## Whole-cell proteome of human HEK293 cells stably expressing coagulation factor VIII, wild-type and GABARAP-family knockout lines pooled [1-274 of 8241]

HEK293 cells engineered to stably express coagulation factor VIII, a large secreted glycoprotein that places heavy demands on protein folding and trafficking, were profiled by label-free data-independent mass spectrometry. The lines included the parental line and CRISPR-Cas9 single, double and triple knockouts of GABARAP, GABARAPL1 and GABARAPL2. These three closely related ATG8-family proteins take part in autophagy and membrane trafficking. This page pools all of these lines to describe what the cells contain overall.

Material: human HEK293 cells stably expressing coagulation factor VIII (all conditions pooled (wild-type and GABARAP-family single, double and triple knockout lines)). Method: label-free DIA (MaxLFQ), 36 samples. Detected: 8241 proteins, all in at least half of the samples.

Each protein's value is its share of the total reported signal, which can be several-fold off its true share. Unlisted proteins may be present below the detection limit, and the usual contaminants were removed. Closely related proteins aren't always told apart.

rank	gene	protein_id	description	share (%)
1	EEF1A2	Q05639	Elongation factor 1-alpha 2	2.8
2	ACTG1	P63261	Actin, cytoplasmic 2	2.6
3	ENO1	P06733	Alpha-enolase	1.7
4	HSPA1A/HSPA1B	P0DMV8	Heat shock 70 kDa protein 1A	1.2
5	TUBB4B	P68371	Tubulin beta-4B chain	1.2
6	PRDX1	Q06830	Peroxiredoxin-1	1.1
7	UBA52	P62987	Ubiquitin-ribosomal protein eL40 fusion protein	1.1
8	EEF1A1/EEF1A1P5	P68104	Elongation factor 1-alpha 1	1.1
9	PPIA	P62937	Peptidyl-prolyl cis-trans isomerase A	0.89
10	TUBA1C	Q9BQE3	Tubulin alpha-1C chain	0.83
11	ALDOA	P04075	Fructose-bisphosphate aldolase A	0.82
12	MIF	P14174	Macrophage migration inhibitory factor	0.79
13	PFN1	P07737	Profilin-1	0.78
14	HSP90AA1	P07900	Heat shock protein HSP 90-alpha	0.73
15	TXN	P10599	Thioredoxin	0.68
16	HSPA8	P11142	Heat shock cognate 71 kDa protein	0.66
17	CKB	P12277	Creatine kinase B-type	0.59
18	RAN	P62826	GTP-binding nuclear protein Ran	0.57
19	NEFM	P07197	Neurofilament medium polypeptide	0.56
20	NPM1	P06748	Nucleophosmin	0.54
21	HSPD1	P10809	60 kDa heat shock protein, mitochondrial	0.54
22	GAPDH	P04406	Glyceraldehyde-3-phosphate dehydrogenase	0.54
23	HSP90AB1	P08238	Heat shock protein HSP 90-beta	0.54
24	TUBB3	Q13509	Tubulin beta-3 chain	0.53
25	NME2	P22392	Nucleoside diphosphate kinase B	0.51
26	HSPA1L	P34931	Heat shock 70 kDa protein 1-like	0.5
27	EEF2	P13639	Elongation factor 2	0.49
28	LDHB	P07195	L-lactate dehydrogenase B chain	0.48
29	CFL1	P23528	Cofilin-1	0.47
30	EIF4A1	P60842	Eukaryotic initiation factor 4A-I	0.46
31	H1-4	P10412	Histone H1.4	0.45
32	EIF5A	P63241	Eukaryotic translation initiation factor 5A-1	0.45
33	YWHAE	P62258	14-3-3 protein epsilon	0.42
34	PTMA	P06454	Prothymosin alpha	0.4
35	TUBB	P07437	Tubulin beta chain	0.38
36	RPS3	P23396	Small ribosomal subunit protein uS3	0.34
37	RPLP2	P05387	Large ribosomal subunit protein P2	0.33
38	TPI1	P60174	Triosephosphate isomerase	0.33
39	YWHAZ	P63104	14-3-3 protein zeta/delta	0.33
40	UBA1	P22314	Ubiquitin-like modifier-activating enzyme 1	0.33
41	HNRNPA1	P09651	Heterogeneous nuclear ribonucleoprotein A1	0.33
42	DDX5	P17844	Probable ATP-dependent RNA helicase DDX5	0.33
43	SOD1	P00441	Superoxide dismutase [Cu-Zn]	0.32
44	CA2	P00918	Carbonic anhydrase 2	0.3
45	ATP5F1B	P06576	ATP synthase F(1) complex subunit beta, mitochondrial	0.3
46	NCL	P19338	Nucleolin	0.3
47	EEF1G	P26641	Elongation factor 1-gamma	0.29
48	VIM	P08670	Vimentin	0.29
49	LDHA	P00338	L-lactate dehydrogenase A chain	0.29
50	RPSA	P08865	Small ribosomal subunit protein uS2	0.28
51	RPS24	P62847	Small ribosomal subunit protein eS24	0.27
52	SLC25A5	P05141	ADP/ATP translocase 2	0.26
53	C1QBP	Q07021	Complement component 1 Q subcomponent-binding protein, mitochondrial	0.26
54	RPL13	P26373	Large ribosomal subunit protein eL13	0.26
55	NONO	Q15233	Non-POU domain-containing octamer-binding protein	0.25
56	PGAM1	P18669	Phosphoglycerate mutase 1	0.25
57	TAGLN2	P37802	Transgelin-2	0.25
58	PKM	P14618	Pyruvate kinase PKM	0.25
59	RPL6	Q02878	Large ribosomal subunit protein eL6	0.24
60	FLNA	P21333	Filamin-A	0.24
61	HNRNPD	Q14103	Heterogeneous nuclear ribonucleoprotein D0	0.24
62	GSTP1	P09211	Glutathione S-transferase P	0.24
63	HSP90B1	P14625	Endoplasmin	0.23
64	RPS9	P46781	Small ribosomal subunit protein uS4	0.22
65	RPL26	P61254	Large ribosomal subunit protein uL24	0.22
66	HNRNPA2B1	P22626	Heterogeneous nuclear ribonucleoproteins A2/B1	0.21
67	RPS18	P62269	Small ribosomal subunit protein uS13	0.21
68	RPL27A	P46776	Large ribosomal subunit protein uL15	0.2
69	SUMO3	P55854	Small ubiquitin-related modifier 3	0.2
70	RPS6	P62753	Small ribosomal subunit protein eS6	0.2
71	PRDX6	P30041	Peroxiredoxin-6	0.2
72	RPS14	P62263	Small ribosomal subunit protein uS11	0.2
73	RPL11	P62913	Large ribosomal subunit protein uL5	0.2
74	RPL18	Q07020	Large ribosomal subunit protein eL18	0.19
75	HSPE1	P61604	10 kDa heat shock protein, mitochondrial	0.19
76	HNRNPK	P61978	Heterogeneous nuclear ribonucleoprotein K	0.19
77	SET	Q01105	Protein SET	0.19
78	PARK7	Q99497	Parkinson disease protein 7	0.19
79	HNRNPU	Q00839	Heterogeneous nuclear ribonucleoprotein U	0.19
80	MDH1	P40925	Malate dehydrogenase, cytoplasmic	0.19
81	EEF1B2	P24534	Elongation factor 1-beta	0.19
82	RPS25	P62851	Small ribosomal subunit protein eS25	0.19
83	RPL31	P62899	Large ribosomal subunit protein eL31	0.18
84	RPL4	P36578	Large ribosomal subunit protein uL4	0.18
85	RPS28	P62857	Small ribosomal subunit protein eS28	0.18
86	PGK1	P00558	Phosphoglycerate kinase 1	0.18
87	RPL7A	P62424	Large ribosomal subunit protein eL8	0.17
88	DDX39B	Q13838	Spliceosome RNA helicase DDX39B	0.17
89	HNRNPH1	P31943	Heterogeneous nuclear ribonucleoprotein H	0.17
90	RPL28	P46779	Large ribosomal subunit protein eL28	0.17
91	RPS8	P62241	Small ribosomal subunit protein eS8	0.17
92	RANBP1	P43487	Ran-specific GTPase-activating protein	0.17
93	CALM1/CALM2/CALM3	P0DP23	Calmodulin-1	0.17
94	RPS3A	P61247	Small ribosomal subunit protein eS1	0.16
95	RAB1A	P62820	Ras-related protein Rab-1A	0.16
96	TUBA4A	P68366	Tubulin alpha-4A chain	0.16
97	ATP5F1A	P25705	ATP synthase F(1) complex subunit alpha, mitochondrial	0.16
98	RPS15A	P62244	Small ribosomal subunit protein uS8	0.16
99	ANP32B	Q92688	Acidic leucine-rich nuclear phosphoprotein 32 family member B	0.16
100	HSPA5	P11021	Endoplasmic reticulum chaperone BiP	0.16
101	HNRNPM	P52272	Heterogeneous nuclear ribonucleoprotein M	0.15
102	MDH2	P40926	Malate dehydrogenase, mitochondrial	0.15
103	HMGB1	P09429	High mobility group protein B1	0.15
104	RPL7	P18124	Large ribosomal subunit protein uL30	0.15
105	SRSF4	Q08170	Serine/arginine-rich splicing factor 4	0.15
106	RPL24	P83731	Large ribosomal subunit protein eL24	0.15
107	PDIA3	P30101	Protein disulfide-isomerase A3	0.14
108	CCT8	P50990	T-complex protein 1 subunit theta	0.14
109	RPL12	P30050	Large ribosomal subunit protein uL11	0.14
110	YWHAG	P61981	14-3-3 protein gamma	0.14
111	RPS11	P62280	Small ribosomal subunit protein uS17	0.14
112	NEFL	P07196	Neurofilament light polypeptide	0.14
113	RPL14	P50914	Large ribosomal subunit protein eL14	0.13
114	RPS19	P39019	Small ribosomal subunit protein eS19	0.13
115	RACK1	P63244	Small ribosomal subunit protein RACK1	0.13
116	CDK5RAP3	Q96JB5	CDK5 regulatory subunit-associated protein 3	0.13
117	RPS4X	P62701	Small ribosomal subunit protein eS4, X isoform	0.13
118	RPL19	P84098	Large ribosomal subunit protein eL19	0.13
119	SHMT2	P34897	Serine hydroxymethyltransferase, mitochondrial	0.13
120	RPL23	P62829	Large ribosomal subunit protein uL14	0.13
121	RPL15	P61313	Large ribosomal subunit protein eL15	0.13
122	RPL8	P62917	Large ribosomal subunit protein uL2	0.13
123	RPS2	P15880	Small ribosomal subunit protein uS5	0.13
124	RPL5	P46777	Large ribosomal subunit protein uL18	0.13
125	RPL32	P62910	Large ribosomal subunit protein eL32	0.13
126	CCT3	P49368	T-complex protein 1 subunit gamma	0.13
127	RPS7	P62081	Small ribosomal subunit protein eS7	0.12
128	TRAP1	Q12931	Heat shock protein 75 kDa, mitochondrial	0.12
129	SLC25A3	Q00325	Solute carrier family 25 member 3	0.12
130	PARP1	P09874	Poly [ADP-ribose] polymerase 1	0.12
131	CS	O75390	Citrate synthase, mitochondrial	0.12
132	GLO1	Q04760	Lactoylglutathione lyase	0.12
133	GPI	P06744	Glucose-6-phosphate isomerase	0.12
134	SFPQ	P23246	Splicing factor, proline- and glutamine-rich	0.12
135	RPL3	P39023	Large ribosomal subunit protein uL3	0.11
136	PCBP2	Q15366	Poly(rC)-binding protein 2	0.11
137	RPS16	P62249	Small ribosomal subunit protein uS9	0.11
138	PCNA	P12004	Proliferating cell nuclear antigen	0.11
139	TPM3	P06753	Tropomyosin alpha-3 chain	0.11
140	TUFM	P49411	Elongation factor Tu, mitochondrial	0.11
141	COX4I1	P13073	Cytochrome c oxidase subunit 4 isoform 1, mitochondrial	0.11
142	RPLP0	P05388	Large ribosomal subunit protein uL10	0.11
143	PHGDH	O43175	D-3-phosphoglycerate dehydrogenase	0.11
144	STMN1	P16949	Stathmin	0.11
145	CALR	P27797	Calreticulin	0.11
146	UCHL1	P09936	Ubiquitin carboxyl-terminal hydrolase isozyme L1	0.11
147	SNRPD3	P62318	Small nuclear ribonucleoprotein Sm D3	0.11
148	RPS27	P42677	Small ribosomal subunit protein eS27	0.11
149	RPS26	P62854	Small ribosomal subunit protein eS26	0.11
150	TMSB10	P63313	Thymosin beta-10	0.1
151	VDAC1	P21796	Non-selective voltage-gated ion channel VDAC1	0.1
152	TMPO	P42166	Lamina-associated polypeptide 2, isoform alpha	0.1
153	PPIB	P23284	Peptidyl-prolyl cis-trans isomerase B	0.1
154	RPL13A	P40429	Large ribosomal subunit protein uL13	0.1
155	RPL34	P49207	Large ribosomal subunit protein eL34	0.1
156	NACA	E9PAV3	Nascent polypeptide-associated complex subunit alpha, muscle-specific form	0.1
157	SRSF2	Q01130	Serine/arginine-rich splicing factor 2	0.1
158	ILF3	Q12906	Interleukin enhancer-binding factor 3	0.1
159	AHCY	P23526	Adenosylhomocysteinase	0.099
160	ANXA2	P07355	Annexin A2	0.099
161	CCT4	P50991	T-complex protein 1 subunit delta	0.099
162	PRDX2	P32119	Peroxiredoxin-2	0.099
163	NAP1L1	P55209	Nucleosome assembly protein 1-like 1	0.099
164	STIP1	P31948	Stress-induced-phosphoprotein 1	0.097
165	CKM	P06732	Creatine kinase M-type	0.097
166	UBE2N	P61088	Ubiquitin-conjugating enzyme E2 N	0.097
167	RPL35	P42766	Large ribosomal subunit protein uL29	0.094
168	RPL22	P35268	Large ribosomal subunit protein eL22	0.093
169	SOD2	P04179	Superoxide dismutase [Mn], mitochondrial	0.093
170	RPN1	P04843	Dolichyl-diphosphooligosaccharide--protein glycosyltransferase subunit 1	0.093
171	RPL21	P46778	Large ribosomal subunit protein eL21	0.093
172	RPL10	P27635	Large ribosomal subunit protein uL16	0.092
173	PRDX3	P30048	Thioredoxin-dependent peroxide reductase, mitochondrial	0.092
174	TALDO1	P37837	Transaldolase	0.091
175	ANXA5	P08758	Annexin A5	0.091
176	PRIM1	P49642	DNA primase small subunit	0.091
177	RUVBL1	Q9Y265	RuvB-like 1	0.09
178	HMGB2	P26583	High mobility group protein B2	0.09
179	PDCD5	O14737	Programmed cell death protein 5	0.089
180	HECTD1	Q9ULT8	E3 ubiquitin-protein ligase HECTD1	0.089
181	RPS12	P25398	Small ribosomal subunit protein eS12	0.089
182	H2AZ1/H2AZ2	P0C0S5	Histone H2A.Z	0.088
183	NASP	P49321	Nuclear autoantigenic sperm protein	0.088
184	CAP1	Q01518	Adenylyl cyclase-associated protein 1	0.088
185	PAICS	P22234	Bifunctional phosphoribosylaminoimidazole carboxylase/phosphoribosylaminoimidazole succinocarboxamide synthetase	0.087
186	PA2G4	Q9UQ80	Proliferation-associated protein 2G4	0.087
187	ERH	P84090	Enhancer of rudimentary homolog	0.087
188	PHB1	P35232	Prohibitin 1	0.087
189	HNRNPC	P07910	Heterogeneous nuclear ribonucleoproteins C1/C2	0.086
190	RUVBL2	Q9Y230	RuvB-like 2	0.086
191	YWHAB	P31946	14-3-3 protein beta/alpha	0.086
192	RBBP7	Q16576	Histone-binding protein RBBP7	0.086
193	SRP14	P37108	Signal recognition particle 14 kDa protein	0.086
194	PDIA6	Q15084	Protein disulfide-isomerase A6	0.085
195	RPS13	P62277	Small ribosomal subunit protein uS15	0.085
196	PABPC1	P11940	Polyadenylate-binding protein 1	0.085
197	RPS23	P62266	Small ribosomal subunit protein uS12	0.085
198	HSPA9	P38646	Stress-70 protein, mitochondrial	0.084
199	RPL27	P61353	Large ribosomal subunit protein eL27	0.084
200	FUS	P35637	RNA-binding protein FUS	0.084
201	TARS1	P26639	Threonine--tRNA ligase 1, cytoplasmic	0.084
202	KHSRP	Q92945	Far upstream element-binding protein 2	0.084
203	RCC1	P18754	Regulator of chromosome condensation	0.083
204	SRSF3	P84103	Serine/arginine-rich splicing factor 3	0.083
205	ARF1	P84077	ADP-ribosylation factor 1	0.083
206	EEF1D	P29692	Elongation factor 1-delta	0.083
207	H2BC12/H2BC5/H2BC4/…	O60814	Histone H2B type 1-K	0.082
208	CCT2	P78371	T-complex protein 1 subunit beta	0.082
209	RPL10A	P62906	Large ribosomal subunit protein uL1	0.082
210	RPS5	P46782	Small ribosomal subunit protein uS7	0.082
211	XRCC5	P13010	X-ray repair cross-complementing protein 5	0.081
212	PRKCSH	P14314	Glucosidase 2 subunit beta	0.081
213	U2AF2	P26368	Splicing factor U2AF 65 kDa subunit	0.08
214	RPL35A	P18077	Large ribosomal subunit protein eL33	0.08
215	XRCC6	P12956	X-ray repair cross-complementing protein 6	0.079
216	FKBP1A	P62942	Peptidyl-prolyl cis-trans isomerase FKBP1A	0.079
217	PPA1	Q15181	Inorganic pyrophosphatase	0.078
218	BOLA2	Q9H3K6	BolA-like protein 2	0.078
219	RPS10	P46783	Small ribosomal subunit protein eS10	0.077
220	PRKDC	P78527	DNA-dependent protein kinase catalytic subunit	0.076
221	RPS21	P63220	Small ribosomal subunit protein eS21	0.076
222	VCP	P55072	Transitional endoplasmic reticulum ATPase	0.076
223	RPL23A	P62750	Large ribosomal subunit protein uL23	0.076
224	NAP1L4	Q99733	Nucleosome assembly protein 1-like 4	0.075
225	FAU	P62861	Ubiquitin-like FUBI-ribosomal protein eS30 fusion protein	0.075
226	RPL17	P18621	Large ribosomal subunit protein uL22	0.075
227	PPM1G	O15355	Protein phosphatase 1G	0.075
228	HPRT1	P00492	Hypoxanthine-guanine phosphoribosyltransferase	0.075
229	RPL36	Q9Y3U8	Large ribosomal subunit protein eL36	0.074
230	PLS3	P13797	Plastin-3	0.074
231	KPNB1	Q14974	Importin subunit beta-1	0.074
232	UBQLN4	Q9NRR5	Ubiquilin-4	0.073
233	SF3B3	Q15393	Splicing factor 3B subunit 3	0.073
234	YBX1	P67809	Y-box-binding protein 1	0.073
235	SSB	P05455	Lupus La protein	0.073
236	PRPF19	Q9UMS4	Pre-mRNA-processing factor 19	0.073
237	TKT	P29401	Transketolase	0.073
238	LMNB1	P20700	Lamin-B1	0.072
239	ILF2	Q12905	Interleukin enhancer-binding factor 2	0.072
240	ACAT1	P24752	Acetyl-CoA acetyltransferase, mitochondrial	0.072
241	LRPPRC	P42704	Leucine-rich PPR motif-containing protein, mitochondrial	0.072
242	EIF2S1	P05198	Eukaryotic translation initiation factor 2 subunit 1	0.071
243	TRIM28	Q13263	Transcription intermediary factor 1-beta	0.071
244	SUB1	P53999	Activated RNA polymerase II transcriptional coactivator p15	0.071
245	ACTA1	P68133	Actin, alpha skeletal muscle	0.07
246	PSMA7	O14818	Proteasome subunit alpha type-7	0.07
247	FASN	P49327	Fatty acid synthase	0.07
248	G3BP1	Q13283	Ras GTPase-activating protein-binding protein 1	0.07
249	ATP1A1	P05023	Sodium/potassium-transporting ATPase subunit alpha-1	0.07
250	ANP32A	P39687	Acidic leucine-rich nuclear phosphoprotein 32 family member A	0.07
251	ST13	P50502	Hsc70-interacting protein	0.068
252	CCT5	P48643	T-complex protein 1 subunit epsilon	0.068
253	TCP1	P17987	T-complex protein 1 subunit alpha	0.068
254	RPS29	P62273	Small ribosomal subunit protein uS14	0.067
255	ATP5MG	O75964	ATP synthase F(0) complex subunit g, mitochondrial	0.067
256	EIF3A	Q14152	Eukaryotic translation initiation factor 3 subunit A	0.067
257	SERBP1	Q8NC51	SERPINE1 mRNA-binding protein 1	0.066
258	HNRNPF	P52597	Heterogeneous nuclear ribonucleoprotein F	0.066
259	HNRNPA3	P51991	Heterogeneous nuclear ribonucleoprotein A3	0.065
260	TBCA	O75347	Tubulin-specific chaperone A	0.065
261	PEBP1	P30086	Phosphatidylethanolamine-binding protein 1	0.065
262	FKBP4	Q02790	Peptidyl-prolyl cis-trans isomerase FKBP4	0.065
263	SRSF1	Q07955	Serine/arginine-rich splicing factor 1	0.064
264	MATR3	P43243	Matrin-3	0.064
265	PCBP1	Q15365	Poly(rC)-binding protein 1	0.064
266	ACLY	P53396	ATP-citrate synthase	0.064
267	PHB2	Q99623	Prohibitin-2	0.063
268	RPL29	P47914	Large ribosomal subunit protein eL29	0.063
269	HAT1	O14929	Histone acetyltransferase type B catalytic subunit	0.063
270	RPL18A	Q02543	Large ribosomal subunit protein eL20	0.063
271	U2AF1	Q01081	Splicing factor U2AF 35 kDa subunit	0.063
272	MYH9	P35579	Myosin-9	0.063
273	PNP	P00491	Purine nucleoside phosphorylase	0.062
274	KPNA2	P52292	Importin subunit alpha-1	0.062

The most abundant proteins are translation elongation factors, cytoskeletal actin and tubulins, glycolytic enzymes, chaperones of the HSP70 and HSP90 families and redox proteins such as peroxiredoxin-1 and thioredoxin, as expected for a proliferating cultured line. Neurofilament medium chain, tubulin beta-3 and the neuronal elongation factor EEF1A2 rank high, consistent with the neuronal-like expression profile that HEK293 cells are known to have.